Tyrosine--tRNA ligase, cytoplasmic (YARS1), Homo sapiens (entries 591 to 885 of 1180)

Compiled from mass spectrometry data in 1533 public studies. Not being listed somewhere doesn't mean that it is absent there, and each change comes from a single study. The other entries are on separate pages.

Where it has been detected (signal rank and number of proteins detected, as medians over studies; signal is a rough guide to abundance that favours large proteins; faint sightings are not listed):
pluripotent stem cell-derived neurons; rank 780 of 4100 (1 study)
cortical neurons; rank 570 of 2200 (1 study)
adipose-derived stem cells; rank 680 of 3100 (1 study)
myospheres; rank 610 of 2500 (1 study)
H460 cells; rank 850 of 4800 (2 studies, 310 to 1400)
AML blasts; rank 940 of 5800 (2 studies, 860 to 1000)
frontal cortex; rank 750 of 3500 (6 studies, 500 to 1100)
HEK293A cells; rank 830 of 4400 (1 study)
monocyte-derived mature dendritic cells; rank 790 of 3900 (1 study)
KYSE-270 cells; rank 1200 of 8300 (1 study)
blood; rank 590 of 2200 (2 studies, 470 to 710)
NCM460 cells; rank 470 of 1300 (1 study)
neutrophils; rank 700 of 3100 (4 studies, 470 to 980)
SK-N-SH cells; rank 740 of 3300 (1 study)
Burkitt lymphoma tumor; rank 900 of 4900 (1 study)
mature monocyte-derived dendritic cells (Homo sapiens with human herpesvirus 1); rank 790 of 3800 (1 study)
A549-ACE2 cells (Homo sapiens with Severe acute respiratory syndrome-related coronavirus); rank 980 of 5700 (1 study)
SK-BR-3 cells; rank 970 of 5600 (3 studies, 230 to 1300)
pancreatic tumor; rank 930 of 5100 (4 studies, 780 to 1000)
Capan-2 cells; rank 640 of 2400 (3 studies, 140 to 700)
coronary artery endothelial cells; rank 810 of 3900 (4 studies, 460 to 1200)
skin organoid epidermis; rank 1100 of 7100 (1 study)
blood neutrophils; rank 830 of 4000 (7 studies, 220 to 1500)
EGI-1 cells; rank 1000 of 5800 (1 study)
red blood cells; rank 370 of 800 (2 studies, 360 to 380)
CHLA-266 cells; rank 690 of 2700 (1 study)
reticulocytes; rank 450 of 1200 (1 study)
temporal cortex; rank 920 of 4800 (2 studies, 820 to 1000)
neurons; rank 1000 of 5800 (1 study)
monocyte-derived mature dendritic cells (Homo sapiens with Human alphaherpesvirus 2); rank 830 of 3900 (1 study)
medulloblastoma; rank 1200 of 7700 (2 studies, 910 to 1500)
jejunal enteroids; rank 1100 of 6700 (1 study)
monocyte-derived dendritic cells; rank 630 of 2100 (1 study)
brain; rank 940 of 4700 (5 studies, 390 to 1200)
bone marrow; rank 860 of 3800 (2 studies, 810 to 910)
gingival crevicular fluid (Homo sapiens with microbial community); rank 690 of 2500 (1 study)
skin tumor; rank 1100 of 6500 (1 study)
HK-2 cells; rank 950 of 4600 (2 studies, 500 to 1400)
differentiated neurons; rank 790 of 3200 (1 study)
B cells; rank 750 of 2900 (3 studies, 720 to 1500)
monocyte-derived mature dendritic cells (Homo sapiens with Human alphaherpesvirus 1); rank 880 of 3900 (1 study)
ileum; rank 840 of 3500 (1 study)
C-28/I2 cells; rank 870 of 3800 (1 study)
circulating osteoprogenitor cells; rank 760 of 2900 (1 study)
primary hepatocytes; rank 990 of 4900 (3 studies, 990 to 1000)
prefrontal cortex; rank 570 of 1600 (3 studies, 560 to 820)
HFE145 cells; rank 700 of 2400 (1 study)
HCC827 cells; rank 960 of 4500 (2 studies, 220 to 1700)
mitral valve; rank 780 of 3000 (1 study)
OE33 cells; rank 970 of 4600 (2 studies, 760 to 1200)
stratum corneum; rank 860 of 3500 (1 study)
intermediate monocytes; rank 930 of 4100 (1 study)
spleen; rank 830 of 3200 (1 study)
adrenal gland; rank 1200 of 6300 (3 studies, 1000 to 1300)
brainstem; rank 930 of 4000 (1 study)
colon mucosa; rank 900 of 3700 (4 studies, 550 to 1500)
OVCAR-3 cells; rank 1300 of 7300 (3 studies, 640 to 1900)
honeycomb cyst airway; rank 880 of 3500 (1 study)
motor cortex; rank 810 of 3000 (1 study)
right atrium; rank 1100 of 5200 (2 studies, 870 to 1300)
IMR-32 cells; rank 830 of 3200 (1 study)
tumor interstitial fluid; rank 700 of 2200 (1 study)
brainstem organoids; rank 810 of 3000 (1 study)
RT-112 cells; rank 750 of 2600 (2 studies, 610 to 890)
hippocampus; rank 960 of 4100 (4 studies, 420 to 1600)
HSMM-C3 cells; rank 960 of 4100 (1 study)
naive B cells; rank 640 of 1800 (1 study)
HFF cells infected with parasites (Toxoplasma gondii with Homo sapiens); rank 950 of 4000 (1 study)
paraganglioma; rank 880 of 3500 (1 study)
left atrium; rank 1100 of 5300 (1 study)
LGG275 astrocytoma cells; rank 1100 of 5300 (1 study)
colon organoids; rank 880 of 3300 (3 studies, 470 to 930)
cerebellum; rank 930 of 3700 (5 studies, 650 to 1500)
bone marrow reticulocytes; rank 640 of 1700 (1 study)
lung; rank 970 of 4000 (8 studies, middle half 610 to 1200)
alveolar type 2 epithelial cells; rank 780 of 2600 (1 study)
peripheral blood AML blasts; rank 1100 of 5500 (1 study)
Purkinje cells; rank 900 of 3400 (1 study)
skeletal muscle organoids; rank 470 of 920 (1 study)
AGS cells; rank 1100 of 5300 (3 studies, 990 to 1200)
high-grade glioma; rank 910 of 3500 (2 studies, 810 to 1000)
MKN45 cells; rank 770 of 2400 (1 study)
olfactory bulb; rank 860 of 3000 (2 studies, 770 to 950)
exocrine pancreas parenchyma; rank 770 of 2500 (1 study)
endometrial organoids; rank 510 of 1100 (1 study)
HMC3 cells; rank 1400 of 8100 (2 studies, 380 to 2400)
EBC-1 cells; rank 1100 of 5000 (2 studies, 1100 to 1200)
colorectal tumor; rank 1000 of 4000 (5 studies, 700 to 1500)
VM-Cub-1 cells; rank 780 of 2400 (1 study)
metastatic pancreatic ductal adenocarcinoma tumor; rank 1300 of 7000 (1 study)
liver; rank 1100 of 4700 (21 studies, middle half 1000 to 1300)
tumor-associated macrophages; rank 1100 of 4700 (2 studies, 730 to 1500)
monocyte-derived macrophages; rank 1000 of 3900 (10 studies, middle half 470 to 1200)
chronic lymphocytic leukemia cells; rank 990 of 3800 (3 studies, 520 to 1000)
HEK293T cells (Homo sapiens with Human immunodeficiency virus 1); rank 460 of 800 (1 study)
endometrium; rank 1000 of 4000 (1 study)
maternal-fetal contact region; rank 570 of 1200 (1 study)
H1944 cells; rank 840 of 2700 (1 study)
white matter; rank 830 of 2600 (5 studies, 500 to 1100)
adipocytes; rank 1000 of 3700 (2 studies, 370 to 1600)
NUGC-4 cells; rank 790 of 2300 (1 study)
articular chondrocytes; rank 1000 of 4000 (2 studies, 450 to 1600)
SNU-475 cells; rank 530 of 1000 (1 study)
head and neck squamous cell carcinoma tumor; rank 1600 of 9200 (1 study)
blastocyst; rank 1300 of 5800 (1 study)
medulloblastoma tumor; rank 1500 of 8300 (1 study)
cerebellar cortex; rank 640 of 1500 (1 study)
NBL-S cells; rank 1000 of 3900 (1 study)
tear fluid; rank 920 of 3000 (5 studies, 340 to 1200)
vertebra; rank 1300 of 5700 (1 study)
thyroid gland; rank 1100 of 4100 (2 studies, 840 to 1300)
BEAS-2B cells; rank 1200 of 5100 (2 studies, 900 to 1500)
fibroblastic foci; rank 870 of 2700 (1 study)
macrophages; rank 1000 of 3600 (2 studies, 940 to 1100)
entorhinal cortex; rank 1200 of 4800 (1 study)
prostate; rank 1200 of 4700 (2 studies, 1100 to 1200)
left atrial appendage; rank 800 of 2200 (1 study)
liver metastasis; rank 1400 of 7000 (1 study)
ovarian carcinoma; rank 1100 of 4400 (1 study)
dentate gyrus; rank 1200 of 4900 (1 study)
middle temporal gyrus; rank 1000 of 3200 (1 study)
sensorimotor cortex; rank 1000 of 3200 (1 study)
soleus muscle; rank 1200 of 4700 (2 studies, 820 to 1600)
pheochromocytoma cells; rank 1100 of 3600 (1 study)
kidney cortex; rank 1400 of 6200 (1 study)
RH36 cells; rank 1200 of 4300 (1 study)
pelvis; rank 1300 of 5400 (1 study)
C-33 A cells; rank 670 of 1400 (1 study)
colon; rank 1200 of 4400 (6 studies, 480 to 1800)
cardiac organoids; rank 1300 of 5200 (2 studies, 1300 to 1400)
colon submucosa/wall; rank 1000 of 3000 (1 study)
brain organoids (Homo sapiens with Oropouche virus); rank 1300 of 5200 (1 study)
ocular surface; rank 740 of 1600 (1 study)
hepatocytes; rank 1100 of 3500 (7 studies, 580 to 1900)
triple-negative breast cancer cells; rank 890 of 2300 (1 study)
NLF cells; rank 1100 of 3600 (1 study)
intestine; rank 950 of 2600 (1 study)
pancreatic ductal adenocarcinoma xenograft (Homo sapiens with Mus musculus); rank 990 of 2800 (1 study)
thoracic aorta; rank 1600 of 6800 (1 study)
adrenal medulla; rank 940 of 2400 (1 study)
colon goblet cells; rank 1600 of 6800 (1 study)
MO3.13 cells; rank 820 of 1800 (4 studies, 460 to 1100)
colorectal adenoma; rank 1400 of 5200 (2 studies, 1200 to 1500)
mural thrombus; rank 800 of 1700 (1 study)
H1975 cells; rank 1100 of 3000 (1 study)
pancreatic tumor epithelium; rank 1100 of 3200 (1 study)
skin; rank 1100 of 3400 (10 studies, middle half 900 to 1400)
uterosacral ligament; rank 580 of 870 (1 study)
lung microvascular endothelial cells; rank 1300 of 4600 (1 study)
parietal cortex; rank 1200 of 3700 (1 study)
placental villi; rank 1100 of 3200 (1 study)
bronchoalveolar lavage fluid; rank 1100 of 3200 (2 studies, 1000 to 1200)
temporal lobe; rank 1200 of 3800 (1 study)
menstrual blood-derived mesenchymal stem cells; rank 720 of 1300 (1 study)
infected red blood cells (Plasmodium falciparum with Homo sapiens); rank 880 of 1900 (1 study)
esophageal epithelium; rank 1000 of 2500 (1 study)
induced hepatocytes; rank 1600 of 5900 (1 study)
breast; rank 1600 of 5900 (3 studies, 520 to 1900)
breast tumor; rank 1200 of 3700 (8 studies, middle half 680 to 1500)
medulla oblongata; rank 1100 of 2900 (1 study)
gingiva; rank 780 of 1400 (1 study)
amnion; rank 960 of 2100 (1 study)
ascending colon; rank 990 of 2300 (1 study)
myotubes; rank 1100 of 2500 (3 studies, 360 to 1200)
myocardium; rank 1600 of 6000 (1 study)
N/TERT-1 keratinocytes; rank 1800 of 6900 (1 study)
skin dermal-epidermal junction; rank 640 of 920 (1 study)
pancreatic tumor stroma; rank 930 of 1900 (1 study)
H292 cells; rank 870 of 1700 (1 study)
uterine fluid; rank 1100 of 2400 (1 study)
upper respiratory tract swabs (Homo sapiens with Severe acute respiratory syndrome coronavirus 2); rank 750 of 1200 (1 study)
placental villi (Homo sapiens with Zika virus); rank 1200 of 3200 (1 study)
infrarenal aorta; rank 1000 of 2300 (1 study)
epidermal keratinocytes; rank 1100 of 2600 (2 studies, 730 to 1500)
air-liquid interface bronchial epithelial cultures (Homo sapiens with Rhinovirus C); rank 950 of 1900 (1 study)
iPSC-derived skeletal muscle cells; rank 750 of 1200 (1 study)
skull; rank 1400 of 4200 (2 studies, 1300 to 1600)
transplanted colon organoids; rank 1500 of 4700 (1 study)
kidney tubulointerstitium; rank 1900 of 6800 (1 study)
embryo; rank 780 of 1200 (1 study)
iris; rank 1200 of 2800 (1 study)
CHP-212 cells; rank 1000 of 1900 (1 study)
iPSC-derived neural stem cells (Homo sapiens with Dengue virus); rank 880 of 1500 (1 study)
interventricular septum; rank 1700 of 5400 (1 study)
CA1 region of hippocampus; rank 1700 of 5300 (1 study)
urinary bladder; rank 1600 of 4600 (1 study)
OV231 cells; rank 2000 of 7200 (1 study)
SiHa cells; rank 900 of 1400 (1 study)
iPSC-derived neural stem cells; rank 930 of 1500 (1 study)
subcutaneous adipose tissue; rank 1500 of 3900 (2 studies, 1200 to 1900)
heart left ventricle; rank 1800 of 5500 (3 studies, 840 to 2100)
CuFi-5 cells; rank 1500 of 3700 (1 study)
occipital cortex; rank 1500 of 3800 (1 study)
craniopharyngioma; rank 1500 of 3600 (1 study)
carotid atherosclerotic plaque; rank 1300 of 3000 (2 studies, 1000 to 1700)
cardiac microtissue; rank 1400 of 3300 (1 study)
tonsil; rank 1500 of 3600 (2 studies, 1400 to 1500)
amygdala; rank 1000 of 1700 (1 study)
Huh-7 Lunet cells; rank 1300 of 2700 (1 study)
thyroid; rank 1100 of 2100 (2 studies, 920 to 1300)
endometrial stromal cells; rank 880 of 1300 (1 study)
placenta; rank 1100 of 2100 (2 studies, 620 to 1600)
muscle-tendon tissue; rank 1400 of 3000 (1 study)
left ventricle; rank 1800 of 5000 (5 studies, 1100 to 2400)
kidney organoids; rank 1600 of 3800 (2 studies, 1100 to 2000)
epidermis; rank 1200 of 2300 (3 studies, 700 to 1400)
visceral adipose tissue; rank 1200 of 2400 (2 studies, 1200 to 1300)
olfactory mucosa; rank 1500 of 3300 (1 study)
low-grade serous ovarian cancer cells; rank 1500 of 3400 (1 study)
urine; rank 1200 of 2300 (1 study)
thrombus; rank 1100 of 1800 (2 studies, 810 to 1400)
sputum; rank 1200 of 2200 (2 studies)
jejunal mucosa; rank 2100 of 6400 (1 study)
iPSC-derived neural stem cells (Homo sapiens with Zika virus); rank 1000 of 1500 (1 study)
sonicate fluid; rank 1400 of 2700 (1 study)
left ventricle myocardium; rank 1400 of 2700 (2 studies, 1000 to 1800)
ventricular zone; rank 1400 of 2600 (1 study)
skeletal muscle fibers; rank 1400 of 2400 (2 studies, 1200 to 1500)
frontal lobe; rank 1500 of 3000 (1 study)
epithelium overlying fibroblastic foci; rank 1400 of 2500 (1 study)
aortic valve; rank 1800 of 3800 (1 study)
lymph node; rank 1300 of 2000 (1 study)
germinal vesicle oocytes; rank 2200 of 6000 (1 study)
jejunal enterocytes; rank 2300 of 6200 (1 study)
HepaRG cells; rank 1400 of 2200 (3 studies, 950 to 1500)
MDA-MB-435 cells; rank 1300 of 2000 (1 study)
teratoma; rank 1700 of 3400 (1 study)
melanoma tumor; rank 1600 of 2700 (1 study)
skeletal muscle; rank 1700 of 3200 (7 studies, 980 to 2000)
pelvis bone marrow; rank 2200 of 5500 (1 study)
vertebra bone marrow; rank 2200 of 5400 (1 study)
anterior lens capsule; rank 2200 of 5500 (1 study)
bile duct; rank 2100 of 4600 (1 study)
kidney; rank 2000 of 4200 (4 studies, 1700 to 2300)
NCI-H292 cells; rank 1400 of 2000 (1 study)
right ventricle myocardium; rank 1600 of 2600 (1 study)
perirhinal cortex; rank 2200 of 4900 (1 study)
trigeminal ganglion; rank 1500 of 2300 (1 study)
rectal cancer; rank 2000 of 4000 (1 study)
meninges; rank 1800 of 3100 (1 study)
2-cell embryo; rank 2600 of 6100 (1 study)
cortical plate; rank 1700 of 2600 (1 study)
dermis; rank 1700 of 2500 (2 studies, 1600 to 1700)
kidney tubules; rank 2300 of 5000 (1 study)
PEO1 cells; rank 2600 of 6300 (1 study)
HSC-6 cells; rank 1900 of 3200 (1 study)
skull bone marrow; rank 2200 of 4300 (1 study)
small airway; rank 1700 of 2600 (1 study)
amniotic fluid cells; rank 1800 of 2700 (1 study)
heart; rank 2300 of 4200 (3 studies, 740 to 2900)
occipital artery; rank 2300 of 4200 (1 study)
SCC-25 cells; rank 2200 of 3300 (1 study)
temporal artery; rank 2500 of 4200 (1 study)
cultured adipocytes; rank 3300 of 6000 (1 study)
right atrial appendage; rank 2700 of 3900 (1 study)

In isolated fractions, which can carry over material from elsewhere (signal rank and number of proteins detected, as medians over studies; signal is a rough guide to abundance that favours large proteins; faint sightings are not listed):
K562 cells, NP-40-soluble fraction; rank 53 of 5400 (1 study)
K562 cells, lysosomal insoluble fraction; rank 58 of 3600 (1 study)
iPSC-derived cortical neurons, insoluble fraction; rank 66 of 3200 (1 study)
KU812 cells, RNA-binding proteome; rank 56 of 1400 (1 study)
Expi293F cells, extracellular vesicles; rank 88 of 2900 (1 study)
HEK293 cells, soluble fraction; rank 110 of 4300 (1 study)
fibroblasts, cytosol; rank 140 of 6100 (1 study)
Huh7 cells, cytoplasm; rank 140 of 5700 (1 study)
fibroblasts, cytosol (Homo sapiens with Murine respirovirus); rank 150 of 5900 (1 study)
U937 cells, culture medium; rank 110 of 2100 (1 study)
naive pluripotent stem cells, chromatin; rank 190 of 5600 (1 study)
MOLM-13 cells, mitochondria; rank 140 of 2100 (1 study)
iPSC-derived motor neurons, synaptosomes; rank 180 of 3300 (1 study)
HEK293 cells, cytosol; rank 140 of 2200 (2 studies, 110 to 180)
HEK293T cells, FUS droplets; rank 160 of 2400 (1 study)
HEK293T cells, microsomes; rank 280 of 6400 (1 study)
KE-37 cells, centrosomes; rank 210 of 3000 (1 study)
MEG-01 cells, secretome; rank 190 of 2300 (1 study)
MIA PaCa-2 cells, soluble fraction; rank 180 of 2000 (1 study)
HEK293F cells, cytosol; rank 240 of 2900 (1 study)
MDS-L cells, nucleus; rank 220 of 2400 (1 study)
SUIT-2 cells, culture medium; rank 200 of 1900 (1 study)
HEK293 cells, culture medium; rank 230 of 2500 (1 study)
KM12L4a cells, culture medium; rank 240 of 2700 (1 study)
HEK293T cells, culture medium; rank 190 of 1600 (1 study)
HBEC34-KT cells, culture medium; rank 340 of 5000 (1 study)
spinal cord, synaptoneurosomes; rank 370 of 5500 (1 study)
OE21 cells, culture medium; rank 170 of 1200 (1 study)
LAPC-4 cells, extracellular vesicles; rank 380 of 5600 (1 study)
HCT116 cells, cytoplasm; rank 270 of 3000 (2 studies, 200 to 350)
K562 cells, lysosomes; rank 310 of 3700 (1 study)
fetal cortex cerebroids, cellular CHAPS-soluble fraction; rank 280 of 2700 (1 study)
HEK293T cells, lysosomes; rank 290 of 2700 (1 study)
endothelial cell-pericyte junctions, cell-cell junctions; rank 140 of 630 (1 study)
MOLM-14 cells, extracellular vesicles; rank 310 of 2800 (1 study)
cerebral cortex, synaptoneurosomes; rank 440 of 5400 (1 study)
C91/PL cells, virions (Homo sapiens with Human T-lymphotropic virus 1); rank 280 of 2100 (1 study)
HEK293 cells, polysome fractions 9-10; rank 330 of 2900 (1 study)
HL-60 cells, nucleus; rank 250 of 1600 (2 studies, 230 to 270)
AMO-1 cells, cell surface; rank 320 of 2600 (3 studies, 200 to 410)